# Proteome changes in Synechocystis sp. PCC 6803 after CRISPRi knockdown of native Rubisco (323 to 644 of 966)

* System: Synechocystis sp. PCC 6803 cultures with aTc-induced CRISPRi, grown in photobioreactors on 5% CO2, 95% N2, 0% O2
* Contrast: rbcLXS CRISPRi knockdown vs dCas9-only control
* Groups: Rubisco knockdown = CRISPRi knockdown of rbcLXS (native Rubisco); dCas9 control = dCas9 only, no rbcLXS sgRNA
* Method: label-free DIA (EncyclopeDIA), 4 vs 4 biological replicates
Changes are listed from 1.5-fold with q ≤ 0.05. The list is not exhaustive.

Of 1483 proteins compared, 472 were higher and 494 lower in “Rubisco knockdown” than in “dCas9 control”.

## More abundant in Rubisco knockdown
sll0227 (Probable peptidyl-prolyl cis-trans isomerase sll0227): 3.7x, 4/4 agree, q=5e-05; slr1024 (Slr1024 protein): 3.7x, 4/4 agree, q=3e-05; slr1533 (Slr1533 protein): 3.6x, 4/4 agree, q=0.0002; slr1260 (Slr1260 protein): 3.6x, 4/4 agree, q=2e-05; ssl3364 (Ssl3364 protein): 3.6x, 4/4 agree, q=0.006; slr0209 (Slr0209 protein): 3.6x, 4/4 agree, q=0.0008; arsI2/arsI1 (Arsenate reductase ArsI2): 3.6x, 4/4 agree, q=3e-05; sll0176 (Sll0176 protein): 3.6x, 4/4 agree, q=0.001; slr0334 (Slr0334 protein): 3.6x, 4/4 agree, q=0.01; sll0563 (Sll0563 protein): 3.5x, 4/4 agree, q=8e-06; slr1276 (Slr1276 protein): 3.5x, 4/4 agree, q=9e-05; ssl2595 (Ssl2595 protein): 3.5x, 4/4 agree, q=2e-06.
ndhN (NAD(P)H-quinone oxidoreductase subunit N): 3.5x, 4/4 agree, q=2e-06; slr1270 (Slr1270 protein): 3.5x, 4/4 agree, q=5e-05; infC (Translation initiation factor IF-3): 3.5x, 4/4 agree, q=3e-05; ssl6023 (Ssl6023 protein): 3.5x, 4/4 agree, q=4e-05; sll0361 (Sll0361 protein): 3.5x, 4/4 agree, q=0.0007; slr1353 (Uncharacterized protein slr1353): 3.4x, 4/4 agree, q=4e-06; slr2084 (Slr2084 protein): 3.4x, 4/4 agree, q=0.0002; ssr2061 (Probable glutaredoxin ssr2061): 3.4x, 4/4 agree, q=8e-06; spkC (Serine/threonine-protein kinase C): 3.4x, 4/4 agree, q=4e-05; minD (Septum site-determining protein MinD): 3.4x, 4/4 agree, q=2e-05; slr0455 (Slr0455 protein): 3.3x, 4/4 agree, q=0.0001; slr2101 (Slr2101 protein): 3.3x, 4/4 agree, q=3e-05.
sll0172 (Sll0172 protein): 3.3x, 4/4 agree, q=2e-05; sll1628 (Sll1628 protein): 3.3x, 4/4 agree, q=4e-05; slr0192 (Slr0192 protein): 3.3x, 4/4 agree, q=6e-05; ssl5065 (Uncharacterized protein): 3.3x, 4/4 agree, q=0.0001; sll0860 (Sll0860 protein): 3.3x, 4/4 agree, q=4e-05; sll1080 (Sll1080 protein): 3.3x, 4/4 agree, q=0.0005; slr1275 (Slr1275 protein): 3.3x, 4/4 agree, q=7e-05; slr1739 (Photosystem II reaction center Psb28 protein): 3.3x, 4/4 agree, q=0.004; ndhK1 (NAD(P)H-quinone oxidoreductase subunit K 1): 3.3x, 4/4 agree, q=5e-05; hhoA (Putative serine protease HhoA): 3.3x, 4/4 agree, q=4e-06; sll0413 (Sll0413 protein): 3.3x, 4/4 agree, q=4e-05; slr7073 (Slr7073 protein): 3.3x, 4/4 agree, q=0.0003.
slr0841 (Slr0841 protein): 3.2x, 4/4 agree, q=4e-05; sll0319 (Sll0319 protein): 3.2x, 4/4 agree, q=3e-06; leuD (3-isopropylmalate dehydratase small subunit): 3.2x, 4/4 agree, q=2e-05; slr1076 (Slr1076 protein): 3.2x, 4/4 agree, q=2e-05; slr0587 (Slr0587 protein): 3.2x, 4/4 agree, q=0.01; sll5079 (Sll5079 protein): 3.2x, 4/4 agree, q=0.0001; minE (Putative cell division topological specificity factor): 3.2x, 4/4 agree, q=3e-05; sll1835 (Sll1835 protein): 3.2x, 4/4 agree, q=2e-06; sll0039 (CheY subfamily): 3.2x, 4/4 agree, q=4e-05; sll0034 (Sll0034 protein): 3.1x, 4/4 agree, q=0.0004; slr0374 (Uncharacterized AAA domain-containing protein ycf46): 3.1x, 4/4 agree, q=0.0002; moeB (Probable adenylyltransferase/sulfurtransferase MoeZ): 3.1x, 4/4 agree, q=3e-05.
slr2024 (CheY subfamily): 3.1x, 4/4 agree, q=2e-05; sll1884 (Sll1884 protein): 3.1x, 4/4 agree, q=0.0002; pcyA (Phycocyanobilin:ferredoxin oxidoreductase): 3.1x, 4/4 agree, q=0.001; slr2123 (D-isomer specific 2-hydroxyacid dehydrogenase family): 3.1x, 4/4 agree, q=2e-05; slr0386 (Slr0386 protein): 3.1x, 4/4 agree, q=0.008; lig (DNA ligase): 3.1x, 4/4 agree, q=2e-05; slr0740 (Slr0740 protein): 3.1x, 4/4 agree, q=5e-05; slr1576 (Slr1576 protein): 3.1x, 4/4 agree, q=3e-05; bfrA (Bacterial ferritin): 3.1x, 4/4 agree, q=0.0001; groES (Co-chaperonin GroES): 3x, 4/4 agree, q=0.0002; sll1021 (Flotillin family inner membrane protein sll1021): 3x, 4/4 agree, q=1e-05; sll1388 (Universal stress protein Sll1388): 3x, 4/4 agree, q=0.008.
sll1620 (Sll1620 protein): 3x, 4/4 agree, q=0.0002; slr1223 (Epimerase family protein slr1223): 3x, 4/4 agree, q=5e-05; slr0362 (Slr0362 protein): 3x, 4/4 agree, q=7e-05; sll1911 (Sll1911 protein): 3x, 4/4 agree, q=0.0001; sucC (Succinate--CoA ligase): 3x, 4/4 agree, q=0.0006; sll0886 (Sll0886 protein): 3x, 4/4 agree, q=5e-05; sll1613 (Uncharacterized protein sll1613): 3x, 4/4 agree, q=7e-06; slr0637 (Slr0637 protein): 3x, 4/4 agree, q=7e-05; slr1407 (Slr1407 protein): 2.9x, 4/4 agree, q=6e-05; slr1963 (Orange carotenoid-binding protein): 2.9x, 4/4 agree, q=1e-05; ssl0511 (Ssl0511 protein): 2.9x, 4/4 agree, q=3e-05; slr1931 (Slr1931 protein): 2.9x, 4/4 agree, q=0.0006.
mrgA (Protein MrgA): 2.9x, 4/4 agree, q=0.0002; slr5088 (Slr5088 protein): 2.9x, 4/4 agree, q=0.0006; clpR (Putative ATP-dependent Clp protease proteolytic subunit-like): 2.9x, 4/4 agree, q=2e-05; slr8016 (Plasmid partitioning protein): 2.9x, 4/4 agree, q=0.001; slr2011 (Slr2011 protein): 2.9x, 4/4 agree, q=0.002; IAP75 (Chloroplast import-associated channel IAP75): 2.9x, 4/4 agree, q=8e-06; ssl0242 (Ssl0242 protein): 2.8x, 4/4 agree, q=0.0005; sll1284 (Serine esterase): 2.8x, 4/4 agree, q=0.0001; nadB (L-aspartate oxidase): 2.8x, 4/4 agree, q=0.01; atpC (ATP synthase epsilon chain): 2.8x, 4/4 agree, q=2e-05; sll0274 (Sll0274 protein): 2.8x, 4/4 agree, q=5e-05; slr1841 (Slr1841 protein): 2.8x, 4/4 agree, q=1e-05.
slr0695 (Slr0695 protein): 2.8x, 4/4 agree, q=0.0001; slr1908 (Slr1908 protein): 2.8x, 4/4 agree, q=5e-05; slr0416 (Slr0416 protein): 2.8x, 4/4 agree, q=0.0001; slr0821 (Putative sulfur carrier protein slr0821): 2.8x, 4/4 agree, q=0.0003; kaiB1 (Circadian clock oscillator protein KaiB1): 2.8x, 4/4 agree, q=1e-05; ssr1258 (UPF0150 protein ssr1258): 2.8x, 4/4 agree, q=0.0007; sll0596 (Sll0596 protein): 2.8x, 4/4 agree, q=5e-05; slr1273 (Slr1273 protein): 2.7x, 4/4 agree, q=0.0001; sll0293 (Sll0293 protein): 2.7x, 4/4 agree, q=5e-05; lytR (Membrane bound protein LytR): 2.7x, 4/4 agree, q=0.006; slr1150 (Slr1150 protein): 2.7x, 4/4 agree, q=0.0003; slr1194 (Slr1194 protein): 2.7x, 4/4 agree, q=3e-05.
slr0338 (Slr0338 protein): 2.7x, 4/4 agree, q=0.0001; sll0038 (PatA subfamily): 2.7x, 4/4 agree, q=0.03; hhoB (Putative serine protease HhoB): 2.7x, 4/4 agree, q=5e-05; sll0470 (Sll0470 protein): 2.7x, 4/4 agree, q=0.0002; slr1258 (Slr1258 protein): 2.7x, 4/4 agree, q=0.0005; sll1290 (Uncharacterized ribonuclease sll1290): 2.6x, 4/4 agree, q=0.0006; ssl0564 (Response regulator like protein): 2.6x, 4/4 agree, q=2e-05; trxA (Thioredoxin): 2.6x, 4/4 agree, q=2e-05; slr0398 (Slr0398 protein): 2.6x, 4/4 agree, q=5e-05; gpx2 (Hydroperoxy fatty acid reductase Gpx2): 2.6x, 4/4 agree, q=3e-05; slr5110 (Uncharacterized protein): 2.6x, 4/4 agree, q=0.001; sll1053 (Sll1053 protein): 2.6x, 4/4 agree, q=9e-05.
sll1979 (Sll1979 protein): 2.6x, 4/4 agree, q=0.0009; kaiB3 (Circadian clock protein KaiB3): 2.6x, 4/4 agree, q=6e-05; psbP (CyanoP): 2.6x, 4/4 agree, q=0.0007; slr6056 (Slr6056 protein): 2.6x, 4/4 agree, q=0.0002; gatC (Glutamyl-tRNA(Gln) amidotransferase subunit C): 2.6x, 4/4 agree, q=0.0003; slr1409 (WD repeat-containing protein slr1409): 2.6x, 4/4 agree, q=4e-05; sll0224 (Sll0224 protein): 2.6x, 4/4 agree, q=0.0002; slr1816 (Slr1816 protein): 2.6x, 4/4 agree, q=0.003; slr1034 (Thylakoid-associated single-stranded DNA-binding protein slr1034): 2.6x, 4/4 agree, q=9e-05; thf1 (Protein Thf1): 2.5x, 4/4 agree, q=0.0004; efp (Elongation factor P): 2.5x, 4/4 agree, q=0.0001; atpF (ATP synthase subunit b): 2.5x, 4/4 agree, q=0.003.
slr0552 (Slr0552 protein): 2.5x, 4/4 agree, q=0.0002; slr1139 (Thioredoxin-like protein slr1139): 2.5x, 4/4 agree, q=8e-05; slr1043 (Slr1043 protein): 2.5x, 4/4 agree, q=0.0001; vipp1 (Membrane-associated protein Vipp1): 2.5x, 4/4 agree, q=0.0002; gcvH (Glycine cleavage system H protein): 2.5x, 4/4 agree, q=0.001; sll0180 (Sll0180 protein): 2.5x, 4/4 agree, q=2e-05; ndhJ (NAD(P)H-quinone oxidoreductase subunit J): 2.5x, 4/4 agree, q=0.0002; gpx1 (Hydroperoxy fatty acid reductase gpx1): 2.5x, 4/4 agree, q=3e-05; rbcR (Probable RuBisCO transcriptional regulator): 2.5x, 4/4 agree, q=0.004; ssl2874 (Putative regulatory protein ssl2874): 2.5x, 4/4 agree, q=0.002; ftsY (Signal recognition particle receptor FtsY): 2.4x, 4/4 agree, q=0.003; sll0422 (Isoaspartyl peptidase/L-asparaginase): 2.4x, 4/4 agree, q=6e-05.
sll1504 (Sll1504 protein): 2.4x, 4/4 agree, q=0.003; grpE (Protein GrpE): 2.4x, 4/4 agree, q=0.0005; prc (Carboxyl-terminal-processing protease): 2.4x, 4/4 agree, q=8e-05; pilJ (PilJ protein): 2.4x, 4/4 agree, q=7e-05; sll0108 (Putative ammonium transporter sll0108): 2.4x, 4/4 agree, q=7e-05; slr0442 (Slr0442 protein): 2.4x, 4/4 agree, q=0.001; sll0837 (Sll0837 protein): 2.4x, 4/4 agree, q=0.0005; murG (UDP-N-acetylglucosamine--N-acetylmuramyl-(pentapeptide) pyrophosphoryl-undecaprenol N-acetylglucosamine transferase): 2.4x, 3/3 agree, q=0.04; sll0103 (Uncharacterized protein sll0103): 2.3x, 4/4 agree, q=0.0001; rnd (Ribonuclease D): 2.3x, 4/4 agree, q=0.0007; sll1672 (Circadian input-output histidine kinase CikA): 2.3x, 4/4 agree, q=0.02; slr0989 (Probable transcriptional regulatory protein slr0989): 2.3x, 4/4 agree, q=0.0004.
pyrE (Orotate phosphoribosyltransferase): 2.3x, 4/4 agree, q=0.0008; slr0001 (Slr0001 protein): 2.3x, 4/4 agree, q=9e-05; sll1663 (Sll1663 protein): 2.3x, 4/4 agree, q=0.001; opcA (Putative OxPP cycle protein OpcA): 2.3x, 4/4 agree, q=0.0004; slr0039 (Uncharacterized protein slr0039): 2.3x, 4/4 agree, q=0.0004; sll1654 (Universal stress protein Sll1654): 2.3x, 4/4 agree, q=4e-05; sll1542 (Sll1542 protein): 2.3x, 4/4 agree, q=0.0001; clpP3 (Probable ATP-dependent Clp protease proteolytic subunit 3): 2.3x, 4/4 agree, q=0.0003; ssl8008 (Ssl8008 protein): 2.3x, 4/4 agree, q=0.0007; sll0471 (Sll0471 protein): 2.3x, 4/4 agree, q=0.02; slr0111 (Slr0111 protein): 2.3x, 4/4 agree, q=0.0004; slr1042 (CheY subfamily): 2.3x, 4/4 agree, q=0.001.
sll1771 (Sll1771 protein): 2.2x, 4/4 agree, q=0.001; rpoZ (DNA-directed RNA polymerase subunit omega): 2.2x, 4/4 agree, q=0.0003; trpD (Anthranilate phosphoribosyltransferase): 2.2x, 4/4 agree, q=0.007; slr5126 (Uncharacterized protein): 2.2x, 4/4 agree, q=0.003; slr0699 (Slr0699 protein): 2.2x, 4/4 agree, q=0.003.

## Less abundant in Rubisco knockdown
slr6095 (site-specific DNA-methyltransferase (adenine-specific)): 3.5x, 3/3 agree, q=0.003; sll1371 (Catabolite gene activator protein): 3.5x, 4/4 agree, q=7e-06; slr1721 (Slr1721 protein): 3.4x, 4/4 agree, q=0.0006; tktA (Transketolase): 3.4x, 4/4 agree, q=2e-05; rfbA (Glucose-1-phosphate thymidylyltransferase): 3.4x, 4/4 agree, q=0.0006; slr1670 (Slr1670 protein): 3.4x, 4/4 agree, q=0.003; sll1489 (Sll1489 protein): 3.4x, 4/4 agree, q=0.002; slr0049 (Carboxyaminopropylagmatine dehydrogenase): 3.4x, 4/4 agree, q=1e-05; hoxF (Hydrogenase subunit): 3.4x, 4/4 agree, q=1e-05; slr0075 (Probable ATP-dependent transporter slr0075): 3.4x, 4/4 agree, q=6e-05; rpsD (Small ribosomal subunit protein uS4): 3.4x, 4/4 agree, q=2e-05; ddpX (D-alanyl-D-alanine dipeptidase): 3.4x, 4/4 agree, q=0.003; cpcA (C-phycocyanin alpha subunit): 3.4x, 4/4 agree, q=9e-06; aroQ (3-dehydroquinate dehydratase): 3.3x, 3/3 agree, q=0.006; gltD (NADH-glutamate synthase small subunit): 3.3x, 4/4 agree, q=6e-06; sll1304 (Probable ketose 3-epimerase): 3.3x, 4/4 agree, q=3e-05; sll8012 (Uncharacterized protein): 3.3x, 4/4 agree, q=7e-06; metK (S-adenosylmethionine synthase): 3.2x, 4/4 agree, q=4e-05; slr1724 (Slr1724 protein): 3.2x, 3/3 agree, q=0.004; sll1967 (Uncharacterized RNA methyltransferase sll1967): 3.2x, 4/4 agree, q=2e-05.
slr0397 (Slr0397 protein): 3.2x, 4/4 agree, q=0.01; sll0023 (Sll0023 protein): 3.2x, 3/3 agree, q=0.002; purB (Adenylosuccinate lyase): 3.1x, 4/4 agree, q=5e-05; manA (Mannose-6-phosphate isomerase): 3.1x, 4/4 agree, q=0.009; slr1579 (Slr1579 protein): 3.1x, 4/4 agree, q=0.001; ssl3829 (Ssl3829 protein): 3.1x, 4/4 agree, q=0.002; gpmI (2,3-bisphosphoglycerate-independent phosphoglycerate mutase): 3.1x, 4/4 agree, q=1e-05; rpsR (Small ribosomal subunit protein bS18): 3.1x, 4/4 agree, q=0.01; slr0923 (Probable small ribosomal subunit protein cS23): 3.1x, 4/4 agree, q=3e-05; slr5022 (Slr5022 protein): 3.1x, 4/4 agree, q=0.003; dxr (1-deoxy-D-xylulose 5-phosphate reductoisomerase): 3.1x, 4/4 agree, q=1e-05; sll1049 (Sll1049 protein): 3x, 4/4 agree, q=4e-05; cbiH (Precorrin methylase): 3x, 4/4 agree, q=4e-05; slr1122 (Slr1122 protein): 3x, 4/4 agree, q=0.02; sll1739 (Sll1739 protein): 3x, 4/4 agree, q=0.006; lytB (Amidase enhancer): 3x, 4/4 agree, q=3e-05; psbB (Photosystem II CP47 reaction center protein): 3x, 4/4 agree, q=9e-05; ggpS (Glucosylglycerol-phosphate synthase): 3x, 4/4 agree, q=6e-06; speB1 (N(1)-aminopropylagmatine ureohydrolase): 3x, 4/4 agree, q=3e-05; rplS (Large ribosomal subunit protein bL19): 3x, 4/4 agree, q=6e-05.
pdxA (4-hydroxythreonine-4-phosphate dehydrogenase): 3x, 2/2 agree, q=0.02; bioB (Biotin synthase): 2.9x, 4/4 agree, q=0.0008; slr2094 (D-fructose 1,6-bisphosphatase class 2/sedoheptulose 1,7-bisphosphatase): 2.9x, 4/4 agree, q=0.0002; rpsJ (Small ribosomal subunit protein uS10): 2.9x, 4/4 agree, q=4e-05; proS (Proline--tRNA ligase): 2.9x, 4/4 agree, q=2e-05; apcC (Phycobilisome 7.8 kDa linker polypeptide, allophycocyanin-associated, core): 2.9x, 4/4 agree, q=7e-05; gltS (Ferredoxin-dependent glutamate synthase 2): 2.9x, 4/4 agree, q=8e-05; gdmH (Guanidine hydrolase): 2.9x, 4/4 agree, q=0.03; rpe (Ribulose-phosphate 3-epimerase): 2.9x, 4/4 agree, q=3e-05; slr0076 (Iron-sulfur cluster assembly SufBD family protein slr0076): 2.9x, 4/4 agree, q=0.01; katG (Catalase-peroxidase): 2.9x, 4/4 agree, q=4e-05; phrA (Deoxyribodipyrimidine photo-lyase): 2.9x, 4/4 agree, q=8e-05; sll1537 (Sll1537 protein): 2.9x, 4/4 agree, q=5e-05; murE (UDP-N-acetylmuramoyl-L-alanyl-D-glutamate--2,6-diaminopimelate ligase): 2.8x, 4/4 agree, q=3e-05; tyrA (Prephenate dehydrogenase): 2.8x, 4/4 agree, q=0.0004; sll0529 (Sll0529 protein): 2.8x, 4/4 agree, q=4e-05; rpsG (Small ribosomal subunit protein uS7): 2.8x, 4/4 agree, q=0.0007; serS (Serine--tRNA ligase): 2.8x, 4/4 agree, q=6e-06; prmA (Ribosomal protein L11 methyltransferase): 2.8x, 4/4 agree, q=0.0003; ispG (4-hydroxy-3-methylbut-2-en-1-yl diphosphate synthase (ferredoxin)): 2.8x, 4/4 agree, q=1e-05.
ilvE (Probable branched-chain-amino-acid aminotransferase): 2.8x, 4/4 agree, q=0.0002; tuf (Elongation factor Tu): 2.8x, 4/4 agree, q=0.0001; petH (Ferredoxin--NADP reductase): 2.8x, 4/4 agree, q=5e-05; secD (Protein translocase subunit SecD): 2.8x, 4/4 agree, q=0.02; purF (Amidophosphoribosyltransferase): 2.8x, 4/4 agree, q=9e-06; rpmB (Large ribosomal subunit protein bL28): 2.8x, 4/4 agree, q=0.0006; slr1315 (Slr1315 protein): 2.8x, 4/4 agree, q=0.02; slr1927 (Slr1927 protein): 2.8x, 4/4 agree, q=0.02; sll0007 (Sll0007 protein): 2.8x, 4/4 agree, q=0.0003; slr5023 (Slr5023 protein): 2.7x, 4/4 agree, q=0.005; sll0335 (Uncharacterized protein sll0335): 2.7x, 4/4 agree, q=0.0005; slr1540 (UDP-glucose 4-epimerase): 2.7x, 4/4 agree, q=2e-05; rpsP (Small ribosomal subunit protein bS16): 2.7x, 4/4 agree, q=0.0002; rplA (Large ribosomal subunit protein uL1): 2.7x, 4/4 agree, q=0.0001; btpA (Photosystem I biogenesis protein BtpA): 2.7x, 4/4 agree, q=8e-05; ssr2317 (Ssr2317 protein): 2.7x, 4/4 agree, q=0.04; slr1780 (Ycf54-like protein): 2.7x, 4/4 agree, q=2e-05; sll0601 (Deaminated glutathione amidase): 2.7x, 4/4 agree, q=0.0003; slr0887 (Slr0887 protein): 2.7x, 2/2 agree, q=0.03; slr0651 (Slr0651 protein): 2.7x, 4/4 agree, q=0.0007.
sll1054 (Sll1054 protein): 2.7x, 4/4 agree, q=0.0005; rnz (Ribonuclease Z): 2.7x, 4/4 agree, q=2e-05; ispE (4-diphosphocytidyl-2-C-methyl-D-erythritol kinase): 2.7x, 4/4 agree, q=0.0005; slr0586 (Slr0586 protein): 2.7x, 4/4 agree, q=0.0002; purA (Adenylosuccinate synthetase): 2.6x, 4/4 agree, q=4e-05; sll0816 (Uncharacterized oxidoreductase sll0816): 2.6x, 4/4 agree, q=0.002; dxs (1-deoxy-D-xylulose-5-phosphate synthase): 2.6x, 4/4 agree, q=0.0001; aroB (3-dehydroquinate synthase): 2.6x, 4/4 agree, q=3e-05; slr0697 (Slr0697 protein): 2.6x, 4/4 agree, q=0.0002; cynS (Cyanate hydratase): 2.6x, 4/4 agree, q=0.0003; suhB (Inositol-1-monophosphatase): 2.6x, 4/4 agree, q=0.0007; chlI (Magnesium-chelatase subunit ChlI): 2.6x, 4/4 agree, q=2e-05; acsF1 (Magnesium-protoporphyrin IX monomethyl ester [oxidative] cyclase 1): 2.6x, 4/4 agree, q=3e-05; hisS (Histidine--tRNA ligase): 2.6x, 4/4 agree, q=0.0002; slr1208 (Short-chain alcohol dehydrogenase family): 2.6x, 4/4 agree, q=0.002; icd (Isocitrate dehydrogenase [NADP]): 2.6x, 4/4 agree, q=0.0008; aroC (Chorismate synthase): 2.6x, 4/4 agree, q=8e-05; gatA (Glutamyl-tRNA(Gln) amidotransferase subunit A): 2.6x, 4/4 agree, q=4e-05; sll0888 (Sll0888 protein): 2.6x, 2/2 agree, q=0.02; cefD (Isopenicillin N epimerase): 2.6x, 4/4 agree, q=0.0001.
kaiC3 (Circadian clock protein KaiC3): 2.6x, 4/4 agree, q=0.002; sll0396 (OmpR subfamily): 2.6x, 4/4 agree, q=0.006; slr0619 (Slr0619 protein): 2.6x, 4/4 agree, q=0.0003; sll1491 (Uncharacterized WD repeat-containing protein sll1491): 2.5x, 4/4 agree, q=0.0003; ndk (Nucleoside diphosphate kinase): 2.5x, 4/4 agree, q=0.0001; sll1130 (Sll1130 protein): 2.5x, 4/4 agree, q=0.0001; apcD (Allophycocyanin subunit alpha-B): 2.5x, 4/4 agree, q=4e-05; slr0708 (Slr0708 protein): 2.5x, 4/4 agree, q=0.0008; glgA1 (Glycogen synthase 1): 2.5x, 4/4 agree, q=0.0003; sll0742 (Sll0742 protein): 2.5x, 4/4 agree, q=0.002; glmU (Bifunctional protein GlmU): 2.5x, 4/4 agree, q=0.007; gad (Glutamate decarboxylase): 2.5x, 4/4 agree, q=0.0004; valS (Valine--tRNA ligase): 2.5x, 4/4 agree, q=5e-05; slr0907 (Slr0907 protein): 2.5x, 4/4 agree, q=0.0003; ccmA (Carboxysome formation protein): 2.5x, 4/4 agree, q=8e-05; llaI.2 (LlaI.2 protein): 2.5x, 4/4 agree, q=0.0001; fni (Isopentenyl-diphosphate delta-isomerase): 2.4x, 4/4 agree, q=0.001; leuB (3-isopropylmalate dehydrogenase): 2.4x, 4/4 agree, q=0.0004; sfsA (Sugar fermentation stimulation protein homolog): 2.4x, 4/4 agree, q=0.0002; dapL (LL-diaminopimelate aminotransferase): 2.4x, 4/4 agree, q=7e-05.
nifS (cysteine desulfurase): 2.4x, 4/4 agree, q=0.0009; bvdR (Biliverdin reductase): 2.4x, 4/4 agree, q=4e-05; nplT (Neopullulanase): 2.4x, 4/4 agree, q=0.0004; thrS (Threonine--tRNA ligase): 2.4x, 4/4 agree, q=0.0001; sll0446 (Sll0446 protein): 2.4x, 4/4 agree, q=0.003; frmA (S-(hydroxymethyl)glutathione dehydrogenase): 2.4x, 4/4 agree, q=8e-05; acsA (Acetyl-coenzyme A synthetase): 2.4x, 4/4 agree, q=0.004; fda (Fructose-bisphosphate aldolase class 1): 2.4x, 4/4 agree, q=8e-05; fabD (Malonyl CoA-acyl carrier protein transacylase): 2.4x, 4/4 agree, q=2e-05; ycf4 (Photosystem I assembly protein Ycf4): 2.4x, 4/4 agree, q=9e-05; ileS (Isoleucine--tRNA ligase): 2.4x, 4/4 agree, q=0.0001; slr0990 (Slr0990 protein): 2.4x, 4/4 agree, q=0.0002; slr1924 (D-alanyl-D-alanine carboxypeptidase): 2.4x, 4/4 agree, q=0.005; rplV (Large ribosomal subunit protein uL22): 2.4x, 4/4 agree, q=0.006; murA (UDP-N-acetylglucosamine 1-carboxyvinyltransferase): 2.4x, 4/4 agree, q=0.0005; slr7012 (Slr7012 protein): 2.4x, 4/4 agree, q=6e-05; sll1305 (Sll1305 protein): 2.3x, 4/4 agree, q=4e-05; trpE (Anthranilate synthase component 1): 2.3x, 4/4 agree, q=0.0006; ccmM (Carboxysome assembly protein CcmM): 2.3x, 4/4 agree, q=6e-05; slr1395 (Slr1395 protein): 2.3x, 4/4 agree, q=0.004.
dnaE-N (DNA polymerase III subunit alpha): 2.3x, 4/4 agree, q=0.006; acnB (Aconitate hydratase B): 2.3x, 4/4 agree, q=9e-05; ymxG (Processing protease): 2.3x, 4/4 agree, q=0.001; slr1322 (Metalloprotease slr1322): 2.3x, 4/4 agree, q=4e-05; slr0280 (Slr0280 protein): 2.3x, 4/4 agree, q=0.0002; mutS2 (Endonuclease MutS2): 2.3x, 3/3 agree, q=0.008; slr0782 (L-amino acid dehydrogenase): 2.3x, 4/4 agree, q=0.0004; slr2004 (Slr2004 protein): 2.3x, 4/4 agree, q=0.002; argZ (Bifunctional arginine dihydrolase/ornithine cyclodeaminase ArgZ): 2.3x, 4/4 agree, q=0.002; argG (Argininosuccinate synthase): 2.3x, 4/4 agree, q=0.009; dtd3 (D-aminoacyl-tRNA deacylase): 2.3x, 4/4 agree, q=0.0004; cysM (cysteine synthase): 2.3x, 4/4 agree, q=0.001; pdhA (Pyruvate dehydrogenase E1 component subunit alpha): 2.3x, 4/4 agree, q=8e-05; xthA (Exodeoxyribonuclease III): 2.3x, 4/4 agree, q=0.001; dnaB (Replicative DNA helicase DnaB): 2.3x, 4/4 agree, q=0.02; sll1173 (Sll1173 protein): 2.3x, 4/4 agree, q=0.006; rplC (Large ribosomal subunit protein uL3): 2.2x, 4/4 agree, q=0.0004; rpsU (Small ribosomal subunit protein bS21): 2.2x, 4/4 agree, q=0.0003; bioU ((S)-8-amino-7-oxononanoate synthase BioU): 2.2x, 4/4 agree, q=0.0009; sll2009 (Processing protease): 2.2x, 3/3 agree, q=0.02.
slr1541 (Slr1541 protein): 2.2x, 4/4 agree, q=0.002.